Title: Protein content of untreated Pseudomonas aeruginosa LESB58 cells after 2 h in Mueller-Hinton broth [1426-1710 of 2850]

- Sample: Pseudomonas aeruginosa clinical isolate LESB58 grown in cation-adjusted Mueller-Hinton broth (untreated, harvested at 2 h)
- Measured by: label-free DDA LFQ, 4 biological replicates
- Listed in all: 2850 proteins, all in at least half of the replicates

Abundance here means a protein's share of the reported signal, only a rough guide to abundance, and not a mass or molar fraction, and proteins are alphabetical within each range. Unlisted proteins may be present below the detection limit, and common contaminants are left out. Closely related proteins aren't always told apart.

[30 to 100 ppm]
Alanine racemase, biosynthetic (alr); Histidine/lysine/arginine/ornithine transport system permease protein HisQ (aotQ); Adenine phosphoribosyltransferase (apt); Acetylornithine deacetylase (argE); ATP synthase subunit c (atpE); High-affinity branched-chain amino acid transport ATP-binding protein BraG (braG); Ribonuclease G (cafA); Cytochrome c-type biogenesis protein CcmH (ccmH); cytochrome-c oxidase (ccoN2); L-cysteine desulfhydrase Cds1 (cds1); Dephospho-CoA kinase (coaE); Nicotinate-nucleotide--dimethylbenzimidazole phosphoribosyltransferase (cobT); Cytosine deaminase (codA); Thiosulfate-binding protein (cysP); Erythrose-4-phosphate dehydrogenase (epd); Functional amyloid transporter FapF (fapF); Flagellar P-ring protein (flgI); Negative regulator of flagellin synthesis (flgM); Flagellar M-ring protein (fliF); Flagellar motor switch protein FliG (fliG); Hydroxyacylglutathione hydrolase (gloB).
Protein/nucleic acid deglycase HchA (hchA); HTH-type transcriptional regulator HexR (hexR); High frequency lysogenization protein HflD homolog (hflD); Imidazole glycerol phosphate synthase subunit HisH 1 (hisH1); Phosphoribosyl-AMP cyclohydrolase (hisI); DNA polymerase III subunit delta' (holB); Glycerate dehydrogenase (hprA); Co-chaperone protein HscB homolog (hscB); Proteinase inhibitor (inh); 2-C-methyl-D-erythritol 2,4-cyclodiphosphate synthase (ispF); 3-deoxy-manno-octulosonate cytidylyltransferase (kdsB); 3-hydroxy-3-isohexenylglutaryl-CoA/hydroxy-methylglutaryl-CoA lyase (liuE); Outer-membrane lipoprotein LolB (lolB); Lipopolysaccharide biosynthetic protein LpxO2 (lpxO2); Methionine import ATP-binding protein MetN 2 (metN2); Homoserine O-succinyltransferase (metXS); Membrane-bound lytic murein transglycosylase F (mltF); Molybdopterin molybdenumtransferase (moeA2); Chemotaxis protein MotB (motB); N-acetylmuramic acid 6-phosphate phosphatase (mupP); UDP-N-acetylenolpyruvoylglucosamine reductase (murB).
NAD kinase (nadK); NADH dehydrogenase (ndh); Pre-heme d1 synthase (nirJ); Transcriptional repressor NrdR (nrdR); NAD-capped RNA hydrolase NudC (nudC); Phosphatase NudJ (nudJ); Cis-aconitate porin OpdH (opdH); Pyroglutatmate porin OpdO (opdO); Putative transcriptional regulator (PA0034); Probable transcriptional regulator (PA0159); DUF2059 domain-containing protein (PA0309); Sulfur carrier protein ThiS (PA0380); Pyridoxal phosphate homeostasis protein (PA0394); Probable molybdenum transport regulator (PA0487); Probable biotin biosynthesis protein bioH (PA0502); Probable short-chain dehydrogenase (PA0658); Cyclohexane-1-carbonyl-CoA dehydrogenase (PA0746); Glutathione peroxidase (PA0838); Topoisomerase II (PA0900); Bacterial virulence domain-containing protein (PA0919); Nucleoside triphosphate pyrophosphohydrolase (PA0935).
Uncharacterized protein (PA0947); Thioesterase domain-containing protein (PA0968); Probable esterase (PA1047); Probable transporter (PA1051); Uncharacterized protein (PA1160); DNA-3-methyladenine glycosylase I (PA1193); Probable transcriptional regulator (PA1201); DUF1857 family protein (PA1206); Uncharacterized protein (PA1228); HTH cro/C1-type domain-containing protein (PA1263); Probable oligopeptidase (PA1304); Flagellar hook-length control protein-like C-terminal domain-containing protein (PA1474); Tle cognate immunity protein 4 C-terminal domain-containing protein (PA1509); FixH family protein (PA1550); Probable ferredoxin (PA1551); Multifunctional fatty acid oxidation complex subunit alpha (PA1571); Probable 3-hydroxyisobutyrate dehydrogenase (PA1576); Sensory/regulatory protein RpfC (PA1611); Lipoprotein (PA1641); Probable glutathione S-transferase (PA1655); Probable 3-hydroxyacyl-CoA dehydrogenase (PA1737).
2-dehydropantoate 2-reductase (PA1752); Putative phosphoenolpyruvate synthase regulatory protein (PA1769); ABC-type dipeptide transporter (PA1807); Probable oxidoreductase (PA1880); 5-carboxymethyl-2-hydroxymuconate isomerase (PA1966); FAD/NAD(P)-binding domain-containing protein (PA2345); Filamentous haemagglutinin FhaB/tRNA nuclease CdiA-like TPS domain-containing protein (PA2462); Probable two-component response regulator (PA2523); DUF4946 domain-containing protein (PA2559); Uncharacterized protein (PA2820); Glutathione peroxidase (PA2826); Peptidase M14 domain-containing protein (PA2831); Probable ATP-binding component of ABC transporter (PA2857); Acyl-CoA thioesterase II (PA2871); Anti-sigma factor SbrR (PA2895); DUF4398 domain-containing protein (PA2901); Probable magnesium chelatase (PA2942); Lipoprotein-releasing ABC transporter permease subunit (PA2988); PasA protein (PA3010); HTH cro/C1-type domain-containing protein (PA3056); Isochorismatase-like domain-containing protein (PA3066).
Amidohydrolase-related domain-containing protein (PA3170); Uncharacterized protein (PA3196); Probable permease of ABC transporter (PA3211); Mce/MlaD domain-containing protein (PA3213); Probable ATP-binding/permease fusion ABC transporter (PA3228); Phospholipid/glycerol acyltransferase domain-containing protein (PA3267); Probable TonB-dependent receptor (PA3268); Cytochrome P450 (PA3331); YebG family protein (PA3413); Probable transcriptional regulator (PA3458); asparagine synthase (glutamine-hydrolyzing) (PA3459); Bacterial bifunctional deaminase-reductase C-terminal domain-containing protein (PA3469); Nudix hydrolase domain-containing protein (PA3470); Probable ATP-binding component of ABC transporter (PA3538); Zinc-type alcohol dehydrogenase-like protein (PA3567); ArsC family reductase (PA3664); Lipoprotein (PA3674); Lipoprotein (PA3694); TIGR00266 family protein (PA3696); Probable FMN oxidoreductase (PA3723); phosphoenolpyruvate--protein phosphotransferase (PA3760).
Probable aromatic amino acid transporter (PA3766); Copper chaperone PCu(A)C (PA3785); Lipopolysaccharide export system permease protein LptF (PA3828); Probable amino acid binding protein (PA3865); Immunity protein 52 domain-containing protein (PA3908); DEAD-box ATP-dependent RNA helicase RhpA (PA3950); Probable dehydrogenase (PA4079); HTH gntR-type domain-containing protein (PA4132); Probable transcriptional regulator (PA4135); Probable transcriptional regulator (PA4184); Metallo-beta-lactamase domain-containing protein (PA4200); Metallo-beta-lactamase domain-containing protein (PA4348); LemA family protein (PA4369); Intermembrane phospholipid transport system permease protein MlaE (PA4455); 3-deoxy-D-manno-octulosonate 8-phosphate phosphatase KdsC (PA4458); DUF3015 domain-containing protein (PA4578); DUF465 domain-containing protein (PA4611); DUF4136 domain-containing protein (PA4793); Thioesterase domain-containing protein (PA4830); Putative Fis-like DNA-binding protein (PA4853); Phytase-like domain-containing protein (PA4966).
NADP-dependent oxidoreductase domain-containing protein (PA4992); Toluene tolerance protein (PA4998); Outer membrane protein assembly factor BamE domain-containing protein (PA5108); M23ase beta-sheet core domain-containing protein (PA5133); Thioesterase domain-containing protein (PA5202); Lipoprotein (PA5340); Glycosyltransferase (PA5455); Amino acid abc transporter substrate-binding paat family protein (PA5472); Lipoprotein (PA5502); N-formylglutamate amidohydrolase (PA5509); Probable MFS dicarboxylate transporter (PA5530); Isochorismate pyruvate lyase (pchB); Anthranilate synthase component 2, pyocyanine specific (phnB); Heme-transport protein, PhuT (phuT); Type IV pilus inner membrane component PilO (pilO); Response regulator protein PmrA (pmrA); Periplasmic gluconolactonase, PpgL (ppgL); Peptidyl-prolyl cis-trans isomerase A (ppiA); 2-aminobenzoylacetyl-CoA thioesterase (pqsE); Probable FAD-dependent monooxygenase (pqsL); Ribosomal protein L11 methyltransferase (prmA).
Type 3 secretion system chaperone PscG (pscG); Lipoprotein (pscJ); HTH-type quorum-sensing regulator RhlR (rhlR); Ribosomal RNA large subunit methyltransferase F (rlmF); Ribosomal large subunit pseudouridine synthase C (rluC); Ribosomal large subunit pseudouridine synthase D (rluD); Ribonuclease HII (rnhB); RNA pyrophosphohydrolase (rppH); Ribosomal RNA small subunit methyltransferase G (rsmG); Holliday junction branch migration complex subunit RuvA (ruvA); Type 3 secretion system needle filament protein (sctF); SenC (senC); ECF sigma factor SigX (sigX); Chromosome partition protein Smc (smc); Esterase TesA (tesA); Acyl-CoA thioesterase 2 (tesB); Phosphoserine phosphatase ThrH (thrH); Thymidylate kinase (tmk); Anthranilate phosphoribosyltransferase (trpD); tRNA-cytidine(32) 2-sulfurtransferase (ttcA); Sulfurtransferase TusD homolog (tusD).
UPI00000BF323; UPI000188FEA1; lipopolysaccharide heptosyltransferase II (waaF); UDP-glucose:(Heptosyl) LPS alpha 1,3-glucosyltransferase WaaG (waaG); Lipopolysaccharide core heptose(I) kinase WaaP (waaP); Xanthine dehydrogenase (xdhB); Outer-membrane lipoprotein YfiB (yfiB); Cell division protein ZapA (zapA).

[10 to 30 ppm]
N-acetylmuramoyl-L-alanine amidase AmiC (amiB); Transcription factor AmrZ (amrZ); Protein ApaG (apaG); High-affinity branched-chain amino acid transport ATP-binding protein BraF (braF); Probable chemotaxis protein (chpC); Precorrin-3 methylase CobJ (cobJ); Adenosine 5'-phosphosulfate reductase (cysH); Probable D-serine dehydratase (dsdA); Deoxyuridine 5'-triphosphate nucleotidohydrolase (dut); Response regulator protein FleR (fleR); Flagellar hook-associated protein type 3 FlgL (flgL); Flagellar secretion chaperone FliSB (fliS); Dihydrofolate reductase (folA); Response regulator GacA (gacA); histidine kinase (gacS); Potassium-transporting ATPase potassium-binding subunit (kdpA); Methyl-accepting chemotaxis protein McpA (mcpA); Cyclic pyranopterin monophosphate synthase (moaC); L-aspartate oxidase (nadB); Na(+)-translocating NADH-quinone reductase subunit B (nqrB); Probable 2-OH-lauroyltransferase (PA0011); OmpA-like domain-containing protein (PA0078); Probable transcriptional regulator (PA0236).
HDOD domain-containing protein (PA0356); FAD dependent oxidoreductase domain-containing protein (PA0534); DUF1090 domain-containing protein (PA0542); Probable bacteriophage protein (PA0641); DUF805 domain-containing protein (PA0659); DSBA-like thioredoxin domain-containing protein (PA0859); UPF0761 membrane protein PA0951 (PA0951); Water stress and hypersensitive response domain-containing protein (PA1035); Amino acid ABC transporter ATP binding protein (PA1339); Flagellar protein FliL (PA1442); 5-hydroxyisourate hydrolase (PA1518); Uncharacterized protein (PA1560); DUF599 family protein (PA1591); tRNA-(Ms[2]io[6]A)-hydroxylase (PA1790); Alcohol dehydrogenase (Zn-dependent) (PA2119); Probable glycosyl hydrolase (PA2160); DUF2383 domain-containing protein (PA2169); histidine kinase (PA2480); Probable chemotaxis transducer (PA2573); Probable hydrolase (PA2698); Protein kinase domain-containing protein (PA2727); Enoyl-CoA hydratase EchA19 (PA2841); Uncharacterized protein (PA2959).
RidA family protein (PA3123); Probable permease of ABC sugar transporter (PA3188); Phosphoserine phosphatase (PA3255); Cytochrome b561 bacterial/Ni-hydrogenase domain-containing protein (PA3575); CinA C-terminal domain-containing protein (PA3618); Probable Resistance-Nodulation-Cell Division (RND) efflux transporter (PA3676); NGG1p interacting factor NIF3 (PA3762); DUF1963 domain-containing protein (PA3850); TIGR01459 family HAD-type hydrolase (PA3886); Oxidoreductase (PA4017); Transmembrane protein (PA4317); Probable Resistance-Nodulation-Cell Division (RND) efflux transporter (PA4375); BolA family transcriptional regulator (PA4451); Carboxymuconolactone decarboxylase-like domain-containing protein (PA4486); Uncharacterized protein (PA4577); Uncharacterized protein (PA4579); DUF411 domain-containing protein (PA4714); UspA domain-containing protein (PA5027); Gamma-butyrobetaine hydroxylase-like N-terminal domain-containing protein (PA5055); Polyhydroxyalkanoic acid system protein (PA5062); Probable FAD-dependent monooxygenase (PA5221); Uncharacterized protein (PA5269); Probable peptidase (PA5440).
3'-phosphate/5'-hydroxy nucleic acid ligase (PA5471); Type IV pilus non-core minor pilin PilE (pilE); Type IV pilus ATPase PilU (pilU); Phosphoenolpyruvate carboxylase (ppc); Type III export protein PscD (pscD); CDP-diacylglycerol--serine O-phosphatidyltransferase (pssA); DNA replication and repair protein RecF (recF); DNA helicase RecQ (recQ); Riboflavin biosynthesis protein (ribF); Two-component response regulator RocA1 (rocA1); Ribosomal RNA small subunit methyltransferase B (rsmB); tRNA N6-adenosine threonylcarbamoyltransferase (tsaD); Protein TusC homolog (tusC); UPI000188FA39; UPI000188FF42; UPI00021205A1; UPI0002E148E0; Ditrans,polycis-undecaprenyl-diphosphate synthase ((2E,6E)-farnesyl-diphosphate specific) (uppS); Type II secretion system protein E (xcpR).